**Mus musculus Ccdc137 – Coiled-coil domain-containing protein 137**

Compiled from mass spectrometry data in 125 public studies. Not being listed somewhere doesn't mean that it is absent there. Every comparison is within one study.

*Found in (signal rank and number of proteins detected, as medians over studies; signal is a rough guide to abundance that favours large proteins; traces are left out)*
  E0771 cells | no. 1200 of 6000 (1 study)
  induced regulatory T cells | no. 1300 of 3800 (1 study)
  Neuro-2a cells | no. 2200 of 6900 (3 studies, 1800 to 2600)
  lymph node T cells | no. 2400 of 7000 (1 study)
  B16-F10 cells | no. 2700 of 7400 (1 study)
  naive CD4+ T cells | no. 2200 of 4200 (2 studies, 1900 to 2500)
  cancer-associated fibroblasts | no. 2500 of 5500 (1 study)
  splenic red pulp macrophages | no. 2800 of 6400 (1 study)
  LM3 cells | no. 2600 of 5800 (1 study)
  BMA3.1A7 cells | no. 2600 of 5500 (1 study)
  activated CD4+ T cells | no. 2400 of 4600 (2 studies, 2000 to 2900)
  immortalized bone marrow-derived macrophages | no. 3000 of 6300 (1 study)
  MEF cells | no. 2700 of 5100 (1 study)
  CGR8 cells | no. 2900 of 6000 (1 study)
  pancreatic cancer cells | no. 3300 of 7100 (1 study)
  BV-2 cells | no. 3100 of 6200 (3 studies, 2600 to 4000)
  LLC cells | no. 2900 of 5500 (1 study)
  immortalized macrophages | no. 2800 of 4900 (1 study)
  CD8+ T cells | no. 3300 of 6800 (9 studies, middle half 2600 to 3500)
  muscle stem cells | no. 3100 of 5900 (2 studies, 3000 to 3200)
  activated B cells | no. 3600 of 7800 (2 studies, 3100 to 4100)
  small cell lung cancer cells | no. 3100 of 5700 (1 study)
  peritoneal mast cells | no. 2800 of 4700 (1 study)
  embryonic stem cells | no. 3200 of 5600 (11 studies, middle half 2500 to 4200)
  pancreatic cancer organoids | no. 3000 of 5100 (1 study)
  primary myoblasts | no. 3000 of 5000 (2 studies, 2700 to 3400)
  RAW264.7 cells | no. 3400 of 6200 (1 study)
  naive CD8+ T cells | no. 2800 of 4300 (1 study)
  embryonic fibroblasts | no. 3500 of 6800 (12 studies, middle half 2600 to 4200)
  fibroblasts | no. 3400 of 6400 (2 studies, 2500 to 4400)
  C2C12 cells | no. 3700 of 7200 (1 study)
  natural killer cells | no. 3000 of 4600 (1 study)
  J774A.1 cells | no. 3400 of 5900 (1 study)
  blastocyst | no. 3200 of 5200 (2 studies, 2400 to 4100)
  B cells | no. 3500 of 6000 (1 study)
  retina | no. 3500 of 6100 (2 studies, 1800 to 5200)
  mIMCD-3 cells | no. 3100 of 4700 (1 study)
  colon epithelium (Mus musculus with Citrobacter rodentium) | no. 3600 of 6300 (1 study)
  Hepa 1-6 cells | no. 3600 of 6100 (2 studies, 2400 to 4700)
  T cells | no. 3900 of 6800 (2 studies, 3600 to 4200)
  CD4+ T cells | no. 4000 of 7200 (4 studies, 3000 to 4400)
  posterior presomitic mesoderm | no. 4100 of 7400 (1 study)
  IMG microglial cells | no. 4200 of 7700 (2 studies, 3500 to 4900)
  spermatocytes | no. 4000 of 7000 (1 study)
  cytotoxic T cells | no. 3900 of 6800 (3 studies, 3800 to 4400)
  hepatoma cells | no. 4400 of 8600 (1 study)
  liver | no. 3600 of 5700 (4 studies, 2700 to 6400)
  ML-1 cells | no. 4100 of 7000 (1 study)
  NIH-3T3 cells | no. 4000 of 6800 (3 studies, 2300 to 4700)
  pancreas | no. 4400 of 7900 (1 study)
  Th2 cells | no. 4200 of 7200 (2 studies, 3800 to 4600)
  bEnd.3 cells | no. 3700 of 5600 (1 study)
  head | no. 3800 of 5800 (1 study)
  Th17 cells | no. 4000 of 6000 (1 study)
  Ba/F3 cells | no. 3900 of 5700 (1 study)
  anterior presomitic mesoderm | no. 4500 of 7500 (1 study)
  colon epithelial cells | no. 4700 of 7700 (1 study)
  pluripotent stem cells | no. 4500 of 7000 (1 study)
  tenocytes | no. 4200 of 6200 (1 study)
  somites | no. 4900 of 7500 (1 study)
  glomerulus | no. 4900 of 7400 (2 studies, 4300 to 5500)
  blood progenitor cells | no. 5200 of 8300 (1 study)
  spleen | no. 5100 of 7500 (3 studies, 2100 to 5600)
  thymus | no. 5400 of 7900 (2 studies, 5300 to 5500)
  kidney | no. 6500 of 11000 (1 study)

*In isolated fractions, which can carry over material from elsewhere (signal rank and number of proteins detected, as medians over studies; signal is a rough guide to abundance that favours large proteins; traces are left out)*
  embryonic stem cells, chromatin | no. 440 of 4200 (3 studies, 300 to 1400)
  pluripotent stem cells, chromatin | no. 730 of 5600 (1 study)
  C2C12 cells, nucleus | no. 900 of 5800 (1 study)
  embryonic stem cells, nucleus | no. 1000 of 6700 (1 study)

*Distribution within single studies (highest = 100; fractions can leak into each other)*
  BV-2 cells 100, microglia 96, cultured microglia 10
  fractions of neural stem cells: nucleus 100, whole 36, cytosol 26

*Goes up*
  activated vs naive — primary B cells from mouse lymph nodes — 1.7× (n=3)
  CD3/CD28 activation for 24 h vs non-stimulated, empty vector — primary CD4+ T cells from mice transduced with an empty vector — 1.9× (n=4)
  CD3/CD28 activation for 48 h vs non-stimulated, empty vector — primary CD4+ T cells from mice transduced with an empty vector — 2.3× (n=4)
  CRM12 C. rodentium-attached cells (6 dpi) vs uninfected — EpCAM+ colonic epithelial cells sorted from distal colon of C57BL/6 mice — 1.3× (n=3)
  Usp30 knockout vs wild type, IL-2 maintained — in vitro activated cytotoxic T lymphocytes from mouse, maintained in IL-2 — 2× (n=4)
  72 h vs 0 h — mouse embryonic stem cell-derived gastruloids — 1.5× (n=3)
  96 h vs 0 h — mouse embryonic stem cell-derived gastruloids — 1.6× (n=3)
  120 h vs 0 h — mouse embryonic stem cell-derived gastruloids — 1.6× (n=3)
  LPS (6 h) vs untreated — immortalized mouse macrophages (wild type) — 1.8× (n=3)
  LPS (24 h) vs untreated — immortalized mouse macrophages (wild type) — 3.1× (n=3)
  LPS (24 h) vs untreated, in MARCKS knockout cells — immortalized mouse macrophages with CRISPR MARCKS knockout — 2.7× (n=3)
  wild-type Citrobacter rodentium infection vs uninfected — intestinal epithelial cells isolated from the colon of mice — 1.9× (n=2)
  late 2-cell embryo vs late 1-cell embryo — mouse oocytes and preimplantation embryos — quantified only in late 2-cell (n=3)
  low arginine vs normal arginine medium, both with DMSO — mouse MBEC4 brain microvascular endothelial cells — 1.8× (n=3)
  low arginine vs normal arginine medium, both with GCN2iB — mouse MBEC4 brain microvascular endothelial cells — 1.8× (n=3)
  pathogenic Th2 (TSLP + anti-GITR) vs classical Th2 polarisation, in HDAC1 knockout cells — in vitro polarised CD4+ T cells from spleen and lymph nodes of mice — 1.5× (n=4)
  IL-1β and IL-23 (psoriatic) vs IL-7 alone (homeostatic) — in vitro-expanded IL-17-producing γδ T cells from mouse lymph nodes — 1.6× (n=12)

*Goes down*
  quizartinib (24 h) vs untreated — mouse Ba/F3 cells expressing FLT3-ITD with the insertion in the juxtamembrane domain — 2.1× (n=4)
  quizartinib (24 h) vs untreated — mouse Ba/F3 cells expressing FLT3-ITD with the insertion in the tyrosine kinase domain — 1.8× (n=4)
  Compound 27 Elovl1 inhibitor (7 days) vs vehicle — membrane fraction of bone marrow cells from INR leukemic mice co-cultured with bone marrow endothelial cells — 2.3× (n=3)
  C. rodentium-attached vs non-attached cells, wild-type infection at 6 dpi — EpCAM+ colonic epithelial cells sorted from distal colon of C57BL/6 mice — 1.8× (n=3)
  C. rodentium-attached vs non-attached cells, CRM12 infection at 6 dpi — EpCAM+ colonic epithelial cells sorted from distal colon of C57BL/6 mice — 1.7× (n=3)
  Usp30 knockout vs wild type, both restimulated with anti-CD3 for 4.5 h plus cycloheximide — in vitro activated cytotoxic T lymphocytes from mouse, maintained in IL-2 — 1.5× (n=4)
  2i + LIF medium vs serum + LIF medium — chromatin purified by SPACE from 46C mouse embryonic stem cells — 1.6× (n=2)
  IgE and IL-33 vs untreated — cultured primary mouse mast cells — 1.5× (n=4)
  IgE, IL-4 and IL-33 vs untreated — cultured primary mouse mast cells — 2.2× (n=4)
  24 h 2D culture of primary hepatocytes vs whole liver — primary hepatocytes isolated from liver of adult male C57BL/6NTac mice and 2D-cultured vs liver of adult male C57BL/6NTac mice — 1.7× (n=8)
  heat stress vs control — mouse RAW264.7 macrophage cells — 1.9× (n=3)
  early pachytene vs zygotene spermatocytes — sorted male germ cells from mouse testis — 1.9× (n=3)

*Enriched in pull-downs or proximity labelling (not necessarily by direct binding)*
  FUS pull-down vs control pull-down — affinity pull-downs from cultured mouse cells — 4.2× (n=4)
  flow-sorted mitotic chromosomes vs mitotic lysate pellet — mitotic lysate pellet of metaphase-arrested mouse E14Tg2a embryonic stem cells — 5.3× (n=3)
  Biotin-pd7SK pull-down vs scrambled Biotin-scr control — streptavidin pull-downs with biotinylated RNA oligonucleotides from lysate of mouse NSC-34 cells — 4.2× (n=3)

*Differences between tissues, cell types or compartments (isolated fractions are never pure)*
  nucleus vs whole cell input — mouse neural stem cells — 2.7× higher (n=4)
  nucleus vs cytosol — mouse neural stem cells — 3.9× higher (n=4)

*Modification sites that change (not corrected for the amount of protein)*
  S237 phosphorylation (Q8R0K4): etoposide (0.5 µM, 4 h) vs untreated — mouse embryonic stem cells grown in SILAC medium — 5.1× lower (n=2)